Title: sn, Protein singed in Drosophila melanogaster

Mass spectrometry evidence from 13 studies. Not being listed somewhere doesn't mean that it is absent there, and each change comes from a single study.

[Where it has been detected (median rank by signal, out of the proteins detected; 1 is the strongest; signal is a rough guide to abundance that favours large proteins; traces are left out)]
  preblastoderm embryo extract  rank 340 of 2500 (1 study)
  head  rank 830 of 5300 (3 studies, 830 to 1100)
  trachea  rank 300 of 700 (1 study)
  S2 cells (Drosophila melanogaster with Cricket paralysis virus)  rank 440 of 1400 (1 study)
  S2 cells  rank 490 of 1400 (1 study)
  embryo  rank 640 of 1600 (1 study)
  midgut  rank 980 of 2400 (1 study)
  testis  rank 1600 of 5700 (1 study)
  prepupa  rank 2100 of 6900 (1 study)
  whole body  rank 3100 of 4900 (2 studies, 2100 to 4000)

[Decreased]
  dissected guts of adult female Drosophila melanogaster | P. entomophila infection (16 h) vs uninfected | 1.8-fold (n=5)
  whole third instar Drosophila melanogaster larvae | heterozygous atg2 mutation vs mtDNA mutator alone | 1.8-fold (n=4)
  whole third instar Drosophila melanogaster larvae | heterozygous dilp1 mutation vs mtDNA mutator alone | 1.9-fold (n=4)